Title: FA complementation group C L homeolog isoform X1 (fancc) in Xenopus laevis

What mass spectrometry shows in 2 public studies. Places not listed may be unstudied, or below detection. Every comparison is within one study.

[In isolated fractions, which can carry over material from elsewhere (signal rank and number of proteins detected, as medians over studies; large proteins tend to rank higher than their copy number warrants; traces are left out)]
egg extract, chromatin [#130 of 1200 (1 study)]

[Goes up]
UV-C irradiated DNA vs untreated DNA — sperm chromatin re-isolated from Xenopus laevis egg extract — 4.1× (n=4)
UV-C (2000 J/m2) treated vs untreated sperm chromatin, both in mock-depleted extract — chromatin-bound proteins from sperm chromatin incubated in Xenopus laevis egg extract — 2× (n=4)

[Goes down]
Polk depletion vs mock depletion, on UV-C treated sperm chromatin — chromatin-bound proteins from sperm chromatin incubated in Xenopus laevis egg extract — 6.1× (n=4)

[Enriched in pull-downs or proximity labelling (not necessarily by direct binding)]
SCAI-N antibody pull-down vs control IgG — antibody pull-downs from Xenopus laevis egg extract — quantified only in SCAI-N (n=4)
SCAI-C antibody pull-down vs control IgG — antibody pull-downs from Xenopus laevis egg extract — quantified only in SCAI-C (n=4)